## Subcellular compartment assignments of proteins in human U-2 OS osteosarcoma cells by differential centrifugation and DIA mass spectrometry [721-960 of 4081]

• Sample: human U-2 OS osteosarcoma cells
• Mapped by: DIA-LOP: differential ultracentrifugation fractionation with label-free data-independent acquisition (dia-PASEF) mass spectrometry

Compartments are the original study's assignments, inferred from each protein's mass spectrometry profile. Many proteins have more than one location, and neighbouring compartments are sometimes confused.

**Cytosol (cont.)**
• DDI2, Protein DDI1 homolog 2 [Q5TDH0]
• DDT, D-dopachrome decarboxylase [P30046]
• DFFA, DNA fragmentation factor subunit alpha [O00273]
• DHFR, Dihydrofolate reductase [P00374]
• DHPS, Deoxyhypusine synthase [P49366]
• DHRS11, Dehydrogenase/reductase SDR family member 11 [Q6UWP2]  UniProt's location: secreted
• DHX32, Putative pre-mRNA-splicing factor ATP-dependent RNA helicase DHX32 [Q7L7V1]  UniProt's location: nucleus and mitochondrion
• DLGAP4, Disks large-associated protein 4 [Q9Y2H0]  UniProt's location: membrane
• DNAAF2, Protein kintoun [Q9NVR5]
• DNAJA1, DnaJ homolog subfamily A member 1 [P31689]
• DNAJA2, DnaJ homolog subfamily A member 2 [O60884]  UniProt's location: membrane
• DNAJA4, DnaJ homolog subfamily A member 4 [Q8WW22]  UniProt's location: membrane
• DNAJC7, DnaJ homolog subfamily C member 7 [Q99615]
• DNAL1, Dynein axonemal light chain 1 [Q4LDG9]
• DNM1L, Dynamin-1-like protein [O00429]
• DNPEP, Aspartyl aminopeptidase [Q9ULA0]
• DNPH1, 5-hydroxymethyl-dUMP N-hydrolase [O43598]
• DOHH, Deoxyhypusine hydroxylase [Q9BU89]
• DPH5, Diphthine methyl ester synthase [Q9H2P9]
• DPP3, Dipeptidyl peptidase 3 [Q9NY33]
• DPP9, Dipeptidyl peptidase 9 [Q86TI2]
• DPYD, Dihydropyrimidine dehydrogenase [NADP(+)] [Q12882]
• DPYSL2, Dihydropyrimidinase-related protein 2 [Q16555]
• DPYSL3, Dihydropyrimidinase-related protein 3 [Q14195]
• DR1, Protein Dr1 [Q01658]  UniProt's location: nucleus
• DRAP1, Dr1-associated corepressor [Q14919]  UniProt's location: nucleus
• DSTN, Destrin [P60981]
• DTD1, D-aminoacyl-tRNA deacylase 1 [Q8TEA8]
• DTYMK, Thymidylate kinase [P23919]
• DUS1L, tRNA-dihydrouridine(16/17) synthase [NAD(P)(+)]-like [Q6P1R4]
• DUS2, tRNA-dihydrouridine(20) synthase [NAD(P)+]-like [Q9NX74]
• DUS3L, tRNA-dihydrouridine(47) synthase [NAD(P)(+)]-like [Q96G46]
• DUSP12, Dual specificity protein phosphatase 12 [Q9UNI6]
• DUSP3, Dual specificity protein phosphatase 3 [P51452]
• DUSP9, Dual specificity protein phosphatase 9 [Q99956]
• DUT, Deoxyuridine 5'-triphosphate nucleotidohydrolase, mitochondrial [P33316]  UniProt's location: nucleus and mitochondrion
• DVL2, Segment polarity protein dishevelled homolog DVL-2 [O14641]
• ECD, Protein ecdysoneless homolog [O95905]
• EEF1E1, Eukaryotic translation elongation factor 1 epsilon-1 [O43324]
• EEF2K, Eukaryotic elongation factor 2 kinase [O00418]
• EIF1AD, Probable RNA-binding protein EIF1AD [Q8N9N8]  UniProt's location: nucleus
• EIF4EBP2, Eukaryotic translation initiation factor 4E-binding protein 2 [Q13542]
• EIF6, Eukaryotic translation initiation factor 6 [P56537]
• ELAC2, Zinc phosphodiesterase ELAC protein 2 [Q9BQ52]  UniProt's location: mitochondrion and nucleus
• ELOB, Elongin-B [Q15370]  UniProt's location: nucleus
• ELOC, Elongin-C [Q15369]  UniProt's location: nucleus
• ELP2, Elongator complex protein 2 [Q6IA86]
• ELP5, Elongator complex protein 5 [Q8TE02]
• ENAH, Protein enabled homolog [Q8N8S7]
• ENO1, Alpha-enolase [P06733]
• ENO2, Gamma-enolase [P09104]
• ENO3, Beta-enolase [P13929]
• ENOPH1, Enolase-phosphatase E1 [Q9UHY7]
• ENSA, Alpha-endosulfine [O43768]
• ENY2, Transcription and mRNA export factor ENY2 [Q9NPA8]  UniProt's location: nucleus and nucleoplasm
• EPM2AIP1, EPM2A-interacting protein 1 [Q7L775]  UniProt's location: endoplasmic reticulum
• EPN1, Epsin-1 [Q9Y6I3]
• EPRS1, Bifunctional glutamate/proline--tRNA ligase [P07814]
• EPS15, Epidermal growth factor receptor substrate 15 [P42566]
• EPS8L2, Epidermal growth factor receptor kinase substrate 8-like protein 2 [Q9H6S3]
• ERF, ETS domain-containing transcription factor ERF [P50548]  UniProt's location: nucleus
• ESCO1, N-acetyltransferase ESCO1 [Q5FWF5]  UniProt's location: nucleus and chromosome
• ESD, S-formylglutathione hydrolase [P10768]
• FABP5, Fatty acid-binding protein 5 [Q01469]
• FADD, FAS-associated death domain protein [Q13158]
• FAF1, FAS-associated factor 1 [Q9UNN5]  UniProt's location: nucleus
• FAH, Fumarylacetoacetase [P16930]
• FAM107B, Protein FAM107B [Q9H098]
• FAM114A1, Protein NOXP20 [Q8IWE2]
• FAM114A2, Protein FAM114A2 [Q9NRY5]
• FAM118B, Protein FAM118B [Q9BPY3]  UniProt's location: nucleus and cajal body
• FASN, Fatty acid synthase [P49327]
• FBXO22, F-box only protein 22 [Q8NEZ5]
• FBXO3, F-box only protein 3 [Q9UK99]  UniProt's location: nucleus
• FBXO30, F-box only protein 30 [Q8TB52]
• FBXO7, F-box only protein 7 [Q9Y3I1]
• FBXW8, F-box/WD repeat-containing protein 8 [Q8N3Y1]
• FCHSD2, F-BAR and double SH3 domains protein 2 [O94868]
• FDPS, Farnesyl pyrophosphate synthase [P14324]
• FHIP2A, FHF complex subunit HOOK interacting protein 2A [Q5W0V3]
• FHIP2B, FHF complex subunit HOOK-interacting protein 2B [Q86V87]
• FHL3, Four and a half LIM domains protein 3 [Q13643]
• FKBP1A, Peptidyl-prolyl cis-trans isomerase FKBP1A [P62942]
• FKBP4, Peptidyl-prolyl cis-trans isomerase FKBP4 [Q02790]
• FKBP5, Peptidyl-prolyl cis-trans isomerase FKBP5 [Q13451]
• FLCN, Folliculin [Q8NFG4]
• FLNB, Filamin-B [O75369]
• FLNC, Filamin-C [Q14315]
• FN3KRP, Ketosamine-3-kinase [Q9HA64]
• FNTA, Protein farnesyltransferase/geranylgeranyltransferase type-1 subunit alpha [P49354]
• FNTB, Protein farnesyltransferase subunit beta [P49356]
• FSCN1, Fascin [Q16658]
• FTO, Alpha-ketoglutarate-dependent dioxygenase FTO [Q9C0B1]
• FTSJ1, tRNA (cytidine(32)/guanosine(34)-2'-O)-methyltransferase [Q9UET6]
• G6PD, Glucose-6-phosphate 1-dehydrogenase [P11413]
• GAB1, GRB2-associated-binding protein 1 [Q13480]
• GABARAP, Gamma-aminobutyric acid receptor-associated protein [O95166]
• GABARAPL2, Gamma-aminobutyric acid receptor-associated protein-like 2 [P60520]
• GALE, UDP-glucose 4-epimerase [Q14376]
• GALK1, Galactokinase [P51570]
• GALK2, N-acetylgalactosamine kinase [Q01415]
• GALT, Galactose-1-phosphate uridylyltransferase [P07902]
• GAMT, Guanidinoacetate N-methyltransferase [Q14353]
• GAPDH, Glyceraldehyde-3-phosphate dehydrogenase [P04406]
• GARS1, Glycine--tRNA ligase [P41250]
• GART, Trifunctional purine biosynthetic protein adenosine-3 [P22102]
• GBE1, 1,4-alpha-glucan-branching enzyme [Q04446]
• GCA, Grancalcin [P28676]
• GCC2, GRIP and coiled-coil domain-containing protein 2 [Q8IWJ2]
• GCLC, Glutamate--cysteine ligase catalytic subunit [P48506]
• GCLM, Glutamate--cysteine ligase regulatory subunit [P48507]
• GDI1, Rab GDP dissociation inhibitor alpha [P31150]
• GDI2, Rab GDP dissociation inhibitor beta [P50395]
• GET3, ATPase GET3 [O43681]
• GET4, Golgi to ER traffic protein 4 homolog [Q7L5D6]
• GFPT1, Glutamine--fructose-6-phosphate aminotransferase [isomerizing] 1 [Q06210]
• GFPT2, Glutamine--fructose-6-phosphate aminotransferase [isomerizing] 2 [O94808]
• GFUS, GDP-L-fucose synthase [Q13630]
• GGA1, ADP-ribosylation factor-binding protein GGA1 [Q9UJY5]  UniProt's location: Golgi and endosome membrane
• GGA3, ADP-ribosylation factor-binding protein GGA3 [Q9NZ52]  UniProt's location: Golgi and endosome membrane
• GGCT, Gamma-glutamylcyclotransferase [O75223]
• GGPS1, Geranylgeranyl pyrophosphate synthase [O95749]
• GID8, Glucose-induced degradation protein 8 homolog [Q9NWU2]
• GINS1, DNA replication complex GINS protein PSF1 [Q14691]  UniProt's location: nucleus and chromosome
• GINS2, DNA replication complex GINS protein PSF2 [Q9Y248]  UniProt's location: nucleus and chromosome
• GINS3, DNA replication complex GINS protein PSF3 [Q9BRX5]  UniProt's location: nucleus and chromosome
• GINS4, DNA replication complex GINS protein SLD5 [Q9BRT9]
• GIPC1, PDZ domain-containing protein GIPC1 [O14908]
• GLMN, Glomulin [Q92990]
• GLO1, Lactoylglutathione lyase [Q04760]
• GLOD4, Glyoxalase domain-containing protein 4 [Q9HC38]  UniProt's location: mitochondrion
• GLRX, Glutaredoxin-1 [P35754]
• GLRX3, Glutaredoxin-3 [O76003]
• GMDS, GDP-mannose 4,6 dehydratase [O60547]
• GMEB1, Glucocorticoid modulatory element-binding protein 1 [Q9Y692]
• GMFB, Glia maturation factor beta [P60983]
• GMPPA, Mannose-1-phosphate guanylyltransferase regulatory subunit alpha [Q96IJ6]
• GMPPB, Mannose-1-phosphate guanylyltransferase catalytic subunit beta [Q9Y5P6]
• GMPS, GMP synthase [glutamine-hydrolyzing] [P49915]
• GNE, Bifunctional UDP-N-acetylglucosamine 2-epimerase/N-acetylmannosamine kinase [Q9Y223]
• GNL1, Guanine nucleotide-binding protein-like 1 [P36915]
• GNPDA1, Glucosamine-6-phosphate deaminase 1 [P46926]
• GNPDA2, Glucosamine-6-phosphate deaminase 2 [Q8TDQ7]
• GON7, EKC/KEOPS complex subunit GON7 [Q9BXV9]  UniProt's location: nucleus
• GOPC, Golgi-associated PDZ and coiled-coil motif-containing protein [Q9HD26]
• GOT1, Aspartate aminotransferase, cytoplasmic [P17174]
• GPD1L, Glycerol-3-phosphate dehydrogenase 1-like protein [Q8N335]
• GPHN, Gephyrin [Q9NQX3]
• GPI, Glucose-6-phosphate isomerase [P06744]
• GPN1, GPN-loop GTPase 1 [Q9HCN4]
• GPN2, GPN-loop GTPase 2 [Q9H9Y4]
• GPN3, GPN-loop GTPase 3 [Q9UHW5]
• GPR161, G-protein coupled receptor 161 [Q8N6U8]  UniProt's location: cell projection and cilium membrane
• GPS1, COP9 signalosome complex subunit 1 [Q13098]
• GPSM1, G-protein-signaling modulator 1 [Q86YR5]
• GPSM2, G-protein-signaling modulator 2 [P81274]
• GRB2, Growth factor receptor-bound protein 2 [P62993]
• GRHPR, Glyoxylate reductase/hydroxypyruvate reductase [Q9UBQ7]
• GRIPAP1, GRIP1-associated protein 1 [Q4V328]  UniProt's location: early endosome membrane and recycling endosome membrane
• GSDMD, Gasdermin-D [P57764]
• GSDME, Gasdermin-E [O60443]
• GSN, Gelsolin [P06396]
• GSPT2, Eukaryotic peptide chain release factor GTP-binding subunit ERF3B [Q8IYD1]
• GSR, Glutathione reductase, mitochondrial [P00390]
• GSS, Glutathione synthetase [P48637]
• GSTCD, Glutathione S-transferase C-terminal domain-containing protein [Q8NEC7]
• GSTM3, Glutathione S-transferase Mu 3 [P21266]
• GSTO1, Glutathione S-transferase omega-1 [P78417]
• GSTP1, Glutathione S-transferase P [P09211]
• GSTT1, Glutathione S-transferase theta-1 [P30711]
• GTF2A1, Transcription initiation factor IIA subunit 1 [P52655]  UniProt's location: nucleus
• HAGH, Hydroxyacylglutathione hydrolase, mitochondrial [Q16775]
• HARS1, Histidine--tRNA ligase, cytoplasmic [P12081]
• HAT1, Histone acetyltransferase type B catalytic subunit [O14929]
• HDAC6, Protein deacetylase HDAC6 [Q9UBN7]
• HDAC7, Histone deacetylase 7 [Q8WUI4]
• HDAC8, Histone deacetylase 8 [Q9BY41]
• HDDC2, 5'-deoxynucleotidase HDDC2 [Q7Z4H3]
• HDGF, Hepatoma-derived growth factor [P51858]
• HDGFL2, Hepatoma-derived growth factor-related protein 2 [Q7Z4V5]
• HDHD2, Haloacid dehalogenase-like hydrolase domain-containing protein 2 [Q9H0R4]
• HEBP1, Heme-binding protein 1 [Q9NRV9]
• HEBP2, Heme-binding protein 2 [Q9Y5Z4]
• HECTD1, E3 ubiquitin-protein ligase HECTD1 [Q9ULT8]
• HERC4, Probable E3 ubiquitin-protein ligase HERC4 [Q5GLZ8]
• HGH1, Protein HGH1 homolog [Q9BTY7]
• HIF1AN, Hypoxia-inducible factor 1-alpha inhibitor [Q9NWT6]
• HIKESHI, Protein Hikeshi [Q53FT3]
• HINT1, Adenosine 5'-monophosphoramidase HINT1 [P49773]
• HMBS, Porphobilinogen deaminase [P08397]
• HMGCS1, Hydroxymethylglutaryl-CoA synthase, cytoplasmic [Q01581]
• HPCAL1, Hippocalcin-like protein 1 [P37235]  UniProt's location: membrane
• HPRT1, Hypoxanthine-guanine phosphoribosyltransferase [P00492]
• HS1BP3, HCLS1-binding protein 3 [Q53T59]
• HSF1, Heat shock factor protein 1 [Q00613]
• HSP90AA1, Heat shock protein HSP 90-alpha [P07900]
• HSP90AB1, Heat shock protein HSP 90-beta [P08238]
• HSP90AB4P, Putative heat shock protein HSP 90-beta 4 [Q58FF6]
• HSPA1L, Heat shock 70 kDa protein 1-like [P34931]
• HSPA4, Heat shock 70 kDa protein 4 [P34932]
• HSPA6, Heat shock 70 kDa protein 6 [P17066]
• HSPA8, Heat shock cognate 71 kDa protein [P11142]
• HSPB1, Heat shock protein beta-1 [P04792]
• HSPB8, Heat shock protein beta-8 [Q9UJY1]
• HSPBP1, Hsp70-binding protein 1 [Q9NZL4]
• HSPH1, Heat shock protein 105 kDa [Q92598]
• HUS1, Checkpoint protein HUS1 [O60921]
• HUWE1, E3 ubiquitin-protein ligase HUWE1 [Q7Z6Z7]
• IARS1, Isoleucine--tRNA ligase, cytoplasmic [P41252]
• IDE, Insulin-degrading enzyme [P14735]
• IDH1, Isocitrate dehydrogenase [NADP] cytoplasmic [O75874]
• IDI1, Isopentenyl-diphosphate Delta-isomerase 1 [Q13907]  UniProt's location: peroxisome
• IFT25, Intraflagellar transport protein 25 homolog [Q9Y547]  UniProt's location: cell projection and cilium
• IFT27, Intraflagellar transport protein 27 homolog [Q9BW83]
• IGBP1, Immunoglobulin-binding protein 1 [P78318]
• IKBKG, NF-kappa-B essential modulator [Q9Y6K9]
• IL18, Interleukin-18 [Q14116]
• IMPA1, Inositol monophosphatase 1 [P29218]
• IMPDH1, Inosine-5'-monophosphate dehydrogenase 1 [P20839]
• IMPDH2, Inosine-5'-monophosphate dehydrogenase 2 [P12268]
• INPP4B, Inositol polyphosphate 4-phosphatase type II [O15327]
• INPP5B, Type II inositol 1,4,5-trisphosphate 5-phosphatase [P32019]
• IPO11, Importin-11 [Q9UI26]
• IPO13, Importin-13 [O94829]
• IPO4, Importin-4 [Q8TEX9]
• IPO5, Importin-5 [O00410]
• IPO7, Importin-7 [O95373]
• IPO8, Importin-8 [O15397]
• IPO9, Importin-9 [Q96P70]
• IQGAP1, Ras GTPase-activating-like protein IQGAP1 [P46940]
• IRF3, Interferon regulatory factor 3 [Q14653]
• IRGQ, Immunity-related GTPase family Q protein [Q8WZA9]
• ISG15, Ubiquitin-like protein ISG15 [P05161]
• ISOC1, Isochorismatase domain-containing protein 1 [Q96CN7]
• ITPA, Inosine triphosphate pyrophosphatase [Q9BY32]
• ITPK1, Inositol-tetrakisphosphate 1-kinase [Q13572]
• ITPKC, Inositol-trisphosphate 3-kinase C [Q96DU7]
• IWS1, Protein IWS1 homolog [Q96ST2]  UniProt's location: nucleus
• JMJD6, Bifunctional arginine demethylase and lysyl-hydroxylase JMJD6 [Q6NYC1]
• JPT1, Jupiter microtubule associated homolog 1 [Q9UK76]